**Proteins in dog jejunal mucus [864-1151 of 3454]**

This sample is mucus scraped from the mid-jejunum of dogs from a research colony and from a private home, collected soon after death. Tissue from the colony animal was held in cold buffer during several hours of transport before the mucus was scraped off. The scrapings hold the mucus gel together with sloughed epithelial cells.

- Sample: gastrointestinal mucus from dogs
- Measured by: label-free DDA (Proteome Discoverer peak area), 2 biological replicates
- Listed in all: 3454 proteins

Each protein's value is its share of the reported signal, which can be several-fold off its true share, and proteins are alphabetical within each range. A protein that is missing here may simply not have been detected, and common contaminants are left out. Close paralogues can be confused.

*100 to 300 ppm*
A0A5F4C493 (Ig-like domain-containing protein); A0A5F4CAR6 (RRM domain-containing protein); A0A5F4D1J7 (Uncharacterized protein); A0A5F4DCY9 (Ig-like domain-containing protein); A0A5F4DHB4 (Uncharacterized protein); ABCB1 (ATP binding cassette subfamily B member 1); AGPAT2 (1-acyl-sn-glycerol-3-phosphate acyltransferase); AHSA1 (Activator of HSP90 ATPase activity 1); ALDH1L1 (Aldehyde dehydrogenase 1 family member L1); ALDH9A1 (Aldehyde dehydrogenase 9 family member A1); APBB1 (Amyloid beta precursor protein binding family B member 1); ARL8B (ADP ribosylation factor like GTPase 8B); ATP2A3 (Calcium-transporting ATPase); ATP2B1 (Calcium-transporting ATPase); BAK1 (BCL2 antagonist/killer 1); BTNL2 (Butyrophilin like 2); CAMK2D (Calcium/calmodulin dependent protein kinase II delta); CAPN1 (Calpain 1); CHCHD3 (MICOS complex subunit); CKMT2 (Creatine kinase, mitochondrial 2); CYB5R3 (NADH-cytochrome b5 reductase); CYP2B6 (Uncharacterized protein); CYP2J2 (Cytochrome P450 family 2 subfamily J member 2); DAZAP1 (DAZ associated protein 1); DBNL (Drebrin like); DDX1 (DEAD-box helicase 1); DES (Desmin); DIABLO (Diablo IAP-binding mitochondrial protein); DNAJA1 (DnaJ heat shock protein family (Hsp40) member A1).
DPYD (Dihydropyrimidine dehydrogenase); DYNLRB1 (Dynein light chain roadblock-type 1); EIF3B (Eukaryotic translation initiation factor 3 subunit B); EIF3C (Eukaryotic translation initiation factor 3 subunit C); EIF3J (Eukaryotic translation initiation factor 3 subunit J); EPHX1 (Epoxide hydrolase); ETFDH (Electron transfer flavoprotein-ubiquinone oxidoreductase); F1PNJ5 (ZnF_CDGSH domain-containing protein); FUS (FUS RNA binding protein); GALE (UDP-glucose 4-epimerase); GLRX3 (Glutaredoxin 3); GMDS (GDP-mannose 4,6-dehydratase); GNAI3 (G protein subunit alpha i3); GSR (Glutathione-disulfide reductase); HMGCL (3-hydroxy-3-methylglutaryl-CoA lyase); HNRNPH3 (Heterogeneous nuclear ribonucleoprotein H3); HSD17B10 (Hydroxysteroid 17-beta dehydrogenase 10); HSD17B4 (Hydroxysteroid 17-beta dehydrogenase 4); ILF3 (Interleukin enhancer binding factor 3); J9PB41 (Peroxiredoxin); LGALS9 (Galectin); LIMA1 (LIM domain and actin binding 1); LMAN1 (Lectin, mannose binding 1); LMAN2 (Vesicular integral-membrane protein VIP36); LYPLAL1 (Lysophospholipase like 1); MOGS (Mannosyl-oligosaccharide glucosidase); NDUFA10 (NADH dehydrogenase [ubiquinone] 1 alpha subcomplex subunit 10, mitochondrial); NDUFAB1 (Acyl carrier protein); NDUFB4 (NADH:ubiquinone oxidoreductase subunit B4).
NUDT3 (Nudix hydrolase 3); NUDT5 (Nudix hydrolase 5); PABPN1 (Bcl-2-like protein 2); PARK7 (Parkinsonism associated deglycase); PCNA (Proliferating cell nuclear antigen); PDLIM1 (PDZ and LIM domain 1); PLEKHA7 (Pleckstrin homology domain containing A7); PRDX5 (Redoxin domain-containing protein); PSMC1 (Proteasome 26S subunit, ATPase 1); PSMD13 (Proteasome 26S subunit, non-ATPase 13); PSMD3 (Proteasome 26S subunit, non-ATPase 3); PYGL (Alpha-1,4 glucan phosphorylase); PYGM (Alpha-1,4 glucan phosphorylase); RETNLB (Uncharacterized protein); RPL23 (60S ribosomal protein L23); RPS11 (40S ribosomal protein S11); RPS12 (40S ribosomal protein S12); RTN3 (Reticulon); SARS1 (Seryl-tRNA synthetase); SCFD1 (Sec1 family domain containing 1); SEC24A (SEC24 homolog A, COPII coat complex component); SEPTIN7 (Septin 7); SEPTIN9 (Septin 9); SGTA (Small glutamine-rich tetratricopeptide repeat-containing protein alpha); SPCS3 (Signal peptidase complex subunit 3); TAF15 (TATA-box binding protein associated factor 15); TAPBP (Tapasin); TGM2 (Transglutaminase 2); TM9SF3 (Transmembrane 9 superfamily member).
TOMM70 (Translocase of outer mitochondrial membrane 70); TRIM29 (Tripartite motif containing 29); TXNL1 (Thioredoxin like 1); UGGT1 (UDP-glucose glycoprotein glucosyltransferase 1); USP14 (Ubiquitin carboxyl-terminal hydrolase); VIM (IF rod domain-containing protein); VPS29 (Vacuolar protein sorting-associated protein 29).

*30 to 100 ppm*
A0A5F4CSF0 (Ig-like domain-containing protein); A0A5F4CXR9 (Uncharacterized protein); A0A5F4D5X0 (Uncharacterized protein); A0A5F4D7M2 (Dolichyl-diphosphooligosaccharide--protein glycosyltransferase subunit DAD1); A0A5F4D9A1 (Uncharacterized protein); A0A5F4DCP5 (Uncharacterized protein); A0A5F4DDG9 (Protein RER1); A1BG (Alpha-1-B glycoprotein); ABCC2 (ATP binding cassette subfamily C member 2); ACAD11 (Acyl-CoA dehydrogenase family member 11); ACSL1 (Acyl-CoA synthetase long chain family member 1); ACSS1 (Acetyl-coenzyme A synthetase); AFG3L2 (AFG3 like matrix AAA peptidase subunit 2); ALDH16A1 (Aldehyde dehydrogenase family 16 member A1); AP2A1 (AP-2 complex subunit alpha); APEH (Acylaminoacyl-peptide hydrolase); APEX1 (DNA-(apurinic or apyrimidinic site) lyase); API5 (Apoptosis inhibitor 5); ARF6 (ADP ribosylation factor 6); ARHGAP18 (Rho-GAP domain-containing protein); ARPC5L (Actin-related protein 2/3 complex subunit 5).
ASAH1 (N-acylsphingosine amidohydrolase 1); ASPA (Aspartoacylase); ATG3 (Autophagy-related protein 3); ATP6V1A (ATPase H+ transporting V1 subunit A); BCO1 (Beta-carotene oxygenase 1); CAB39 (Calcium binding protein 39); CAMK2G (Calcium/calmodulin dependent protein kinase II gamma); CAPG (Capping actin protein, gelsolin like); CAPNS1 (Calpain small subunit 1); CAPRIN1 (Uncharacterized protein); CCAR2 (Cell cycle and apoptosis regulator 2); CD2AP (CD2 associated protein); CLCA4 (Chloride channel accessory 4); CLTA (Clathrin light chain); CNN2 (Calponin); CNPY2 (Saposin B-type domain-containing protein); CPT1A (Uncharacterized protein); CRAT (Carnitine O-acetyltransferase); CSNK2A1 (Protein kinase domain-containing protein); CTSC (Dipeptidyl peptidase 1); CTSD (Cathepsin D).
CTSS (Cathepsin S); DECR1 (2,4-dienoyl-CoA reductase 1); DHX15 (DEAH-box helicase 15); DHX9 (DExH-box helicase 9); DLD (Dihydrolipoyl dehydrogenase); DMBT1 (Deleted in malignant brain tumors 1); DNAJB11 (DnaJ homolog subfamily B member 11); DNAJC3 (DnaJ heat shock protein family (Hsp40) member C3); DSG2 (Desmoglein-3); EFCAB8 (EF-hand calcium binding domain 8); EHD2 (EH domain containing 2); EIF2B2 (Eukaryotic translation initiation factor 2B subunit beta); EIF2S1 (Eukaryotic translation initiation factor 2 subunit alpha); EIF2S3 (Eukaryotic translation initiation factor 2 subunit gamma); EIF3D (Eukaryotic translation initiation factor 3 subunit D); EIF3E (Eukaryotic translation initiation factor 3 subunit E); ELL (Peptidylprolyl isomerase); EPX (Eosinophil peroxidase); F1PX34 (Polypeptide N-acetylgalactosaminyltransferase); FAM3D (Family with sequence similarity 3 member D); FAM71F1 (Family with sequence similarity 71 member F1).
FASN (Fatty acid synthase); FBP2 (Fructose-bisphosphatase 2); FGA (Fibrinogen alpha chain); FKBP2 (Peptidylprolyl isomerase); FKBP4 (Peptidylprolyl isomerase); FLNC (Filamin C); FUBP1 (Uncharacterized protein); GARS1 (Glycyl-tRNA synthetase); GIPC2 (GIPC PDZ domain containing family member 2); GLS (Glutaminase); GMPPB (GDP-mannose pyrophosphorylase B); GNA13 (G protein subunit alpha 13); GNAO1 (G protein subunit alpha o1); GNB1 (Guanine nucleotide-binding protein G(I)/G(S)/G(T) subunit beta-1); GNE (Glucosamine (UDP-N-acetyl)-2-epimerase/N-acetylmannosamine kinase); GNPDA1 (Glucosamine-6-phosphate isomerase); GNS (N-acetylglucosamine-6-sulfatase); GOLPH3 (Golgi phosphoprotein 3); GRAMD2B (GRAM domain containing 2B); GUK1 (Guanylate kinase 1); GZMB (Granzyme B).
HEPH (Hephaestin); HIBCH (3-hydroxyisobutyryl-CoA hydrolase, mitochondrial); HMGA1 (High mobility group protein HMG-I/HMG-Y); HMGB2 (High mobility group box 2); HSD17B12 (Hydroxysteroid 17-beta dehydrogenase 12); HYI (Hydroxypyruvate isomerase (putative)); ILF2 (Interleukin enhancer binding factor 2); KHDRBS1 (KH RNA binding domain containing, signal transduction associated 1); KIF5B (Kinesin-like protein); KLC4 (Kinesin light chain); LOC100686488 (Uncharacterized protein); LOC100855730 (Uncharacterized protein); LOC100856515 (PKS_ER domain-containing protein); LOC475521 (Peptidase S1 domain-containing protein); LOC477556 (Uncharacterized protein); LSM4 (U6 snRNA-associated Sm-like protein LSm4); MARK3 (Microtubule affinity regulating kinase 3); MAT2A (S-adenosylmethionine synthase); MGST1 (Microsomal glutathione S-transferase 1); MICU2 (Mitochondrial calcium uptake 2); MPDU1 (Mannose-P-dolichol utilization defect 1 protein).
MTAP (S-methyl-5'-thioadenosine phosphorylase); NAGK (BcrAD_BadFG domain-containing protein); NAPRT (Nicotinate phosphoribosyltransferase); NDUFA13 (NADH:ubiquinone oxidoreductase subunit A13); NDUFA6 (NADH:ubiquinone oxidoreductase subunit A6); NDUFB11 (NADH:ubiquinone oxidoreductase subunit B11); NDUFB6 (NADH:ubiquinone oxidoreductase subunit B6); NDUFV1 (NADH dehydrogenase [ubiquinone] flavoprotein 1, mitochondrial); NIPSNAP2 (Nipsnap homolog 2); NMT1 (Glycylpeptide N-tetradecanoyltransferase); NUMA1 (Nuclear mitotic apparatus protein 1); OSBP (Oxysterol-binding protein); OTUB1 (OTU deubiquitinase, ubiquitin aldehyde binding 1); OXSR1 (Oxidative stress responsive kinase 1); PAFAH1B1 (Platelet-activating factor acetylhydrolase IB subunit alpha); PCMT1 (Protein-L-isoaspartate (D-aspartate) O-methyltransferase); PCYT2 (Phosphate cytidylyltransferase 2, ethanolamine); PDCD6 (Programmed cell death 6); PDXK (Pyridoxal kinase); PGLS (6-phosphogluconolactonase); PGRMC2 (Progesterone receptor membrane component 2).
PM20D1 (Peptidase M20 domain containing 1); PPID (Peptidylprolyl isomerase D); PPIL1 (Peptidyl-prolyl cis-trans isomerase); PPP1R7 (Protein phosphatase 1 regulatory subunit 7); PREP (Prolyl endopeptidase); PRKACA (cAMP-dependent protein kinase catalytic subunit alpha); PRPF8 (Pre-mRNA processing factor 8); PSMC5 (Proteasome 26S subunit, ATPase 5); PSMD1 (26S proteasome non-ATPase regulatory subunit 1); PSMD12 (Proteasome 26S subunit, non-ATPase 12); PSMD14 (Proteasome 26S subunit, non-ATPase 14); PTPRC (Protein tyrosine phosphatase receptor type C); PURA (Purine rich element binding protein A); RAD23B (UV excision repair protein RAD23); RBKS (Ribokinase); RBM12 (RNA binding motif protein 12); RBM39 (RNA binding motif protein 39); RNH1 (Ribonuclease/angiogenin inhibitor 1); RPL13A (60S ribosomal protein L13a); RPL35A (Ribosomal protein L35a); RPL5 (Ribosomal protein L5).
RPS15 (Ribosomal protein S15); RPS15A (Uncharacterized protein); RPS3A (40S ribosomal protein S3a); RPS6KA3 (Non-specific serine/threonine protein kinase); RRAS (RAS related); RRAS2 (RAS related 2); S100A11 (Protein S100); SACM1L (SAC1 like phosphatidylinositide phosphatase); SCARB1 (Scavenger receptor class B member 1); SDR16C5 (Short chain dehydrogenase/reductase family 16C member 5); SELENOF (Sep15_SelM domain-containing protein); SEPTIN2 (Septin 2); SERPINB9 (Serpin family B member 9); SF3A2 (Splicing factor 3a subunit 2); SF3B3 (Splicing factor 3b subunit 3); SLC13A2 (Solute carrier family 13 member 2); SLC25A13 (Solute carrier family 25 member 13); SLC25A18 (Solute carrier family 25 member 18); SLC39A4 (Solute carrier family 39 member 4); SLC4A4 (Anion exchange protein); SLC4A7 (Anion exchange protein).
SLC7A8 (Uncharacterized protein); SNAP23 (Synaptosomal-associated protein); SNU13 (Ribonucloprotein); SPTAN1 (Spectrin alpha, non-erythrocytic 1); SPTBN1 (Spectrin beta chain); SRP72 (Signal recognition particle subunit SRP72); SRSF1 (Serine and arginine rich splicing factor 1); STT3A (Dolichyl-diphosphooligosaccharide--protein glycosyltransferase subunit STT3A); TARS1 (Threonyl-tRNA synthetase); TES (Testin); TIMM50 (Mitochondrial import inner membrane translocase subunit TIM50); TJP2 (Tight junction protein ZO-2); TMED5 (Transmembrane p24 trafficking protein 5); TMED7 (GOLD domain-containing protein); TMEM236 (Transmembrane protein 236); TMOD2 (Tropomodulin 2); TOMM40 (Translocase of outer mitochondrial membrane 40); TPP2 (Tripeptidyl peptidase 2); TSTA3 (Tissue specific transplantation antigen P35B); TXNDC5 (Thioredoxin domain containing 5); UBA7 (Ubiquitin like modifier activating enzyme 7).
UBE2I (Ubiquitin conjugating enzyme E2 I); UQCRH (Cytochrome b-c1 complex subunit 6); UQCRQ (Ubiquinol-cytochrome c reductase complex III subunit VII); VPS26A (VPS26, retromer complex component A); WASHC2C (CAP-ZIP_m domain-containing protein).